Cavia porcellus PARK7 (DJ-1_PfpI domain-containing protein)

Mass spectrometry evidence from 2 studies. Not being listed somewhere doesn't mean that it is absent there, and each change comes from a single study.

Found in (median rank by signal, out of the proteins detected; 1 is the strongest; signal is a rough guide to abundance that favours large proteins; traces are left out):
- retina; no. 260 of 6600 (1 study)
- cochlea; no. 120 of 1300 (1 study)
- choroid; no. 390 of 6700 (1 study)
- sclera; no. 370 of 6100 (1 study)